# Rattus norvegicus Eosinophil cationic protein (Rnase3)

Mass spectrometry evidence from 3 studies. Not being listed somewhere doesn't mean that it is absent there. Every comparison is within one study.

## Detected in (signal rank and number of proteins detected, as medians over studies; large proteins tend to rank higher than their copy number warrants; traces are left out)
* biotube graft: no. 740 of 1600 (1 study)
* urine: no. 1300 of 1900 (1 study)

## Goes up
* colon tissue of rats | TNBS-induced ulcerative colitis vs untreated control | 7.9-fold (n=3)